Title: Acox1 – Peroxisomal acyl-coenzyme A oxidase 1 in Mus musculus (entries 1 to 202 of 405)

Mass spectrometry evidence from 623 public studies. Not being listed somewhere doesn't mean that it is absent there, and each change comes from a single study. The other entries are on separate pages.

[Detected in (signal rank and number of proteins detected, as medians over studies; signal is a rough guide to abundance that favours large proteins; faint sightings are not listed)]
- hepatocytes  rank 73 of 3600 (6 studies, 34 to 480)
- kidney  rank 84 of 4600 (29 studies, middle half 56 to 220)
- liver  rank 90 of 4300 (99 studies, middle half 51 to 140)
- lacrimal gland  rank 110 of 1500 (1 study)
- gonadal adipose tissue  rank 230 of 6400 (1 study)
- primary hepatocytes  rank 200 of 4900 (2 studies, 120 to 290)
- kidney cortex  rank 140 of 1700 (2 studies, 14 to 260)
- adipose tissue  rank 260 of 6500 (1 study)
- kidney tubules  rank 260 of 6100 (2 studies, 160 to 350)
- gastric epithelial cells  rank 220 of 4400 (1 study)
- cortical cultures  rank 270 of 4200 (1 study)
- epididymal white adipose tissue  rank 310 of 4800 (5 studies, 150 to 770)
- colon epithelial cells  rank 320 of 4700 (5 studies, 160 to 950)
- colon epithelium (Mus musculus with Citrobacter rodentium)  rank 390 of 6300 (1 study)
- subcutaneous white adipose tissue  rank 390 of 6100 (3 studies, 240 to 610)
- neural stem cells  rank 320 of 4000 (3 studies, 87 to 1900)
- intestine  rank 400 of 6000 (4 studies, 170 to 2300)
- gonadal white adipocytes  rank 470 of 7600 (1 study)
- small intestine epithelium  rank 350 of 4200 (2 studies, 250 to 450)
- cecum  rank 360 of 4200 (1 study)
- alveolar type 2 cells  rank 360 of 3700 (1 study)
- proximal colon  rank 450 of 5900 (1 study)
- intestinal epithelial cells  rank 500 of 7300 (1 study)
- cortical cultures (Mus musculus with Human alphaherpesvirus 1)  rank 380 of 4100 (1 study)
- astrocytes  rank 510 of 6800 (2 studies, 390 to 630)
- ileum  rank 390 of 3800 (2 studies, 300 to 480)
- hippocampal slice culture  rank 270 of 1800 (1 study)
- liver sinusoidal endothelial cells  rank 520 of 6500 (1 study)
- spinal cord stem cell cultures  rank 450 of 4900 (1 study)
- feces (microbial community with Mus musculus)  rank 180 of 750 (1 study)
- mixed forebrain culture  rank 370 of 3300 (1 study)
- gonadal white adipose tissue  rank 220 of 1000 (1 study)
- small intestine  rank 480 of 5200 (3 studies, 200 to 800)
- glomerulus  rank 460 of 4200 (5 studies, 300 to 1900)
- abscess interface (Mus musculus with Staphylococcus aureus)  rank 370 of 2200 (1 study)
- liver-recruited macrophages  rank 600 of 4600 (1 study)
- urine  rank 320 of 1300 (2 studies, 140 to 500)
- subcutaneous adipose tissue  rank 730 of 6200 (2 studies, 290 to 1200)
- type II pneumocytes  rank 370 of 1600 (1 study)
- right ventricle  rank 650 of 4900 (3 studies, 500 to 1200)
- brown adipose tissue  rank 580 of 3800 (12 studies, middle half 380 to 820)
- brainstem  rank 680 of 5000 (2 studies, 120 to 1200)
- heart left ventricle  rank 680 of 4600 (4 studies, 410 to 1000)
- stomach  rank 890 of 7700 (3 studies, 720 to 1800)
- heart infarct border zone  rank 560 of 2900 (1 study)
- left ventricle  rank 720 of 4600 (7 studies, 230 to 1300)
- jejunum  rank 720 of 4500 (4 studies, 110 to 1100)
- intestinal organoids  rank 740 of 4600 (3 studies, 570 to 1600)
- reprogrammed hepatocytes  rank 700 of 3800 (1 study)
- glomeruli  rank 1100 of 9700 (1 study)
- cortical astrocytes  rank 740 of 3900 (2 studies, 450 to 1000)
- heart  rank 710 of 3500 (32 studies, middle half 530 to 870)
- forebrain  rank 1100 of 7600 (1 study)
- cortical neurons (Mus musculus with West Nile virus)  rank 880 of 4800 (1 study)
- lung fibroblasts  rank 1100 of 7100 (1 study)
- distal colon  rank 1000 of 6000 (1 study)
- sperm  rank 860 of 4200 (3 studies, 520 to 1200)
- intestinal juice  rank 260 of 370 (1 study)
- soleus muscle  rank 790 of 3500 (8 studies, middle half 650 to 1200)
- left atrium  rank 980 of 5300 (2 studies, 770 to 1200)
- kidney abscess (Mus musculus with Staphylococcus aureus)  rank 630 of 2100 (1 study)
- kidney medullary cells  rank 890 of 4200 (1 study)
- large intestine  rank 1200 of 7300 (1 study)
- visceral adipose tissue  rank 1100 of 6300 (2 studies, 400 to 1800)
- spinal cord neural stem cells  rank 1000 of 5400 (1 study)
- B16 cells  rank 1100 of 5600 (1 study)
- KPK cells  rank 860 of 3700 (1 study)
- right atrium  rank 1100 of 5500 (2 studies, 790 to 1300)
- AML12 cells  rank 1100 of 5600 (2 studies, 970 to 1200)
- diaphragm  rank 1200 of 6100 (1 study)
- KP-1 cells  rank 910 of 3600 (1 study)
- kidney (Mus musculus with Mouse kidney parvovirus)  rank 700 of 2100 (1 study)
- cerebral microvessels  rank 740 of 2300 (1 study)
- cecal contents (microbial community with Mus musculus)  rank 660 of 1800 (1 study)
- cardiomyocytes  rank 660 of 1800 (3 studies, 500 to 800)
- hepatoma cells  rank 1400 of 8600 (1 study)
- skeletal muscle fibers  rank 630 of 1700 (2 studies, 340 to 930)
- cortico-hippocampal neurons  rank 990 of 3800 (1 study)
- Th17 cells  rank 1300 of 6000 (1 study)
- suprachiasmatic nucleus  rank 650 of 1500 (1 study)
- cortical neurons  rank 1200 of 5200 (8 studies, middle half 720 to 1700)
- colon enterocytes  rank 670 of 1500 (1 study)
- renal proximal tubule cells  rank 800 of 2000 (1 study)
- dorsal root ganglion  rank 1600 of 7900 (3 studies, 830 to 1900)
- paw skin  rank 1600 of 6900 (2 studies, 1500 to 1700)
- hippocampal neurons  rank 1600 of 7300 (2 studies, 1100 to 2100)
- iKras PDAC cells  rank 1400 of 5100 (1 study)
- lung  rank 1500 of 5700 (19 studies, middle half 1100 to 1800)
- colon absorptive progenitor cells  rank 800 of 1600 (1 study)
- BV-2 cells  rank 1400 of 5200 (2 studies, 860 to 2000)
- alveolar macrophages  rank 1300 of 4000 (1 study)
- embryo head  rank 1700 of 7400 (1 study)
- muscle  rank 1200 of 3500 (1 study)
- TtT/GF cells  rank 900 of 2000 (1 study)
- MIN6 cells  rank 1600 of 5600 (2 studies, 1300 to 1800)
- quadriceps muscle  rank 1400 of 4700 (2 studies, 760 to 2100)
- primary myoblasts  rank 1500 of 5000 (2 studies, 1300 to 1700)
- testis  rank 1500 of 5200 (9 studies, middle half 1400 to 1600)
- spermatogonia  rank 1800 of 7300 (1 study)
- NCU10K cells  rank 1300 of 3600 (1 study)
- podocytes  rank 1600 of 5500 (2 studies, 1300 to 1900)
- skeletal muscle  rank 1400 of 3800 (9 studies, middle half 1300 to 1900)
- brain endothelial cells  rank 1400 of 4300 (5 studies, 1000 to 1900)
- RIL-175 cells  rank 980 of 1900 (1 study)
- saliva  rank 1200 of 2700 (1 study)
- colon secretory progenitor cells  rank 770 of 1100 (1 study)
- pulmonary artery smooth muscle cells  rank 1100 of 2200 (1 study)
- liver endothelial cells  rank 1500 of 4100 (1 study)
- colon  rank 1400 of 3700 (10 studies, middle half 940 to 1800)
- B16-F10 cells  rank 2000 of 7400 (1 study)
- extensor digitorum longus muscle  rank 1400 of 3400 (2 studies, 880 to 1800)
- skin  rank 1700 of 5400 (2 studies, 1100 to 2400)
- pancreatic islets  rank 2000 of 7200 (4 studies, 1500 to 3000)
- pancreatic cancer cells  rank 2000 of 7100 (1 study)
- lung tumor  rank 1700 of 5000 (2 studies, 1600 to 1800)
- kidney glomerulus  rank 2300 of 8800 (1 study)
- embryonic cerebral cortex  rank 1900 of 6200 (2 studies, 1800 to 2100)
- neural retina  rank 2000 of 6200 (2 studies, 1600 to 2300)
- cerebral cortex  rank 1900 of 5800 (10 studies, middle half 1600 to 2600)
- thalamus  rank 2400 of 8800 (1 study)
- flexor digitorum brevis muscle  rank 1000 of 1700 (1 study)
- colon crypt stem cells  rank 1000 of 1600 (1 study)
- primary neurons  rank 2500 of 9200 (1 study)
- spinal cord  rank 1900 of 5300 (2 studies, 1200 to 2600)
- brain  rank 2000 of 5700 (34 studies, middle half 1400 to 2600)
- C2C12 cells  rank 2100 of 6100 (2 studies, 1900 to 2300)
- colonic mucus  rank 1000 of 1500 (1 study)
- Purkinje cells  rank 1400 of 2600 (1 study)
- neural progenitor cells  rank 1100 of 1700 (2 studies, 720 to 1500)
- inhibitory forebrain neurons  rank 1700 of 3800 (1 study)
- Hepa 1-6 cells  rank 2100 of 6100 (2 studies, 1400 to 2900)
- N9 microglia  rank 2200 of 6300 (1 study)
- hypothalamus  rank 2300 of 6200 (6 studies, 440 to 3700)
- bEnd.3 cells  rank 2100 of 5300 (2 studies, 1900 to 2300)
- cerebellum  rank 2200 of 5700 (8 studies, middle half 1500 to 2700)
- sciatic nerve  rank 2300 of 6400 (5 studies, 630 to 2600)
- fibroblasts  rank 2300 of 6400 (2 studies, 2000 to 2600)
- 3T3-L1 adipocytes  rank 1600 of 3000 (1 study)
- tenocytes  rank 2300 of 6200 (1 study)
- macrophages  rank 2200 of 5500 (2 studies, 1500 to 3000)
- cultured microglia  rank 2500 of 7000 (1 study)
- Y1 cells  rank 1800 of 3400 (1 study)
- LM3 cells  rank 2300 of 5800 (1 study)
- embryonic fibroblasts  rank 2400 of 6400 (20 studies, middle half 2100 to 2600)
- corpus callosum  rank 2200 of 5100 (2 studies)
- immortalized bone marrow-derived macrophages  rank 2000 of 4400 (1 study)
- retina  rank 2100 of 4800 (7 studies, 1500 to 3000)
- hippocampus  rank 2200 of 5100 (26 studies, middle half 1800 to 3100)
- nucleus accumbens  rank 2300 of 5400 (1 study)
- preosteoclasts  rank 2300 of 5600 (1 study)
- gastrocnemius muscle  rank 2000 of 4100 (3 studies, 850 to 2200)
- colon (Mus musculus with Citrobacter rodentium)  rank 2200 of 4700 (1 study)
- forebrain excitatory neurons  rank 2100 of 4700 (1 study)
- mammary xenograft tumor (Homo sapiens with Mus musculus)  rank 2900 of 8100 (1 study)
- mesangial cells  rank 1900 of 3500 (1 study)
- cortical GFP-negative cells  rank 2000 of 3900 (2 studies, 1600 to 2400)
- bone marrow-derived macrophages  rank 2600 of 6200 (7 studies, 1400 to 3300)
- prefrontal cortex  rank 2500 of 5600 (4 studies, 2200 to 2600)
- granulosa cells  rank 1900 of 3200 (1 study)
- spermatocytes  rank 2800 of 7000 (1 study)
- aorta  rank 2100 of 4200 (2 studies, 1700 to 2600)
- lymph node fibroblastic reticular cells  rank 1700 of 2800 (1 study)
- Ba/F3 cells  rank 2300 of 4900 (1 study)
- MEF cells  rank 2400 of 5100 (1 study)
- anterior presomitic mesoderm  rank 2900 of 7800 (1 study)
- osteoclasts  rank 2000 of 3400 (1 study)
- posterior presomitic mesoderm  rank 3000 of 7800 (1 study)
- GT1-7 cells  rank 2000 of 3700 (1 study)
- somites  rank 3000 of 7800 (1 study)
- cancer-associated fibroblasts  rank 2500 of 5500 (1 study)
- olfactory bulb  rank 2100 of 3600 (3 studies, 1700 to 4500)
- neuroblastoma tumor  rank 3100 of 8200 (2 studies, 1700 to 4600)
- immortalized macrophages  rank 2500 of 4900 (1 study)
- microglia  rank 2800 of 6300 (7 studies, 490 to 4900)
- pericytes  rank 2500 of 5000 (1 study)
- mIMCD-3 cells  rank 2600 of 5100 (2 studies, 2200 to 2900)
- tibialis anterior muscle  rank 2000 of 3000 (1 study)
- ovary  rank 3000 of 6900 (2 studies, 2300 to 3800)
- glomerular endothelial cells  rank 2300 of 4000 (1 study)
- C2C12 myotubes  rank 2700 of 5300 (2 studies, 2300 to 3100)
- neocortex  rank 2700 of 5100 (1 study)
- tendon  rank 2300 of 3600 (1 study)
- striatum  rank 3000 of 6100 (6 studies, 1900 to 4200)
- IMG microglial cells  rank 3400 of 7700 (2 studies, 2900 to 3800)
- NSC-34 cells  rank 3000 of 6300 (1 study)
- lens  rank 2200 of 3200 (1 study)
- Hoxb8-derived macrophages  rank 2800 of 5100 (2 studies)
- CD8+ T cells  rank 3400 of 7700 (4 studies, 1600 to 5500)
- thoracic aorta  rank 3500 of 7900 (1 study)
- circle of Willis  rank 2500 of 4000 (1 study)
- back skin  rank 2400 of 3600 (1 study)
- bone marrow  rank 3500 of 7600 (2 studies, 3200 to 3700)
- RAW264.7 cells  rank 2900 of 5300 (3 studies, 1900 to 4100)
- bone marrow inflammatory monocytes  rank 3300 of 6700 (1 study)
- muscle stem cells  rank 3400 of 6900 (1 study)
- blood basophils  rank 2500 of 3700 (1 study)
- splenic red pulp macrophages  rank 3300 of 6400 (1 study)
- lung neutrophils  rank 2600 of 3800 (1 study)
- pancreatic cancer organoids  rank 3000 of 5100 (1 study)
- spleen  rank 3900 of 8200 (6 studies, 1900 to 5500)
- cortex  rank 3200 of 5400 (2 studies, 2600 to 3800)
- skin fibroblasts  rank 3200 of 5400 (1 study)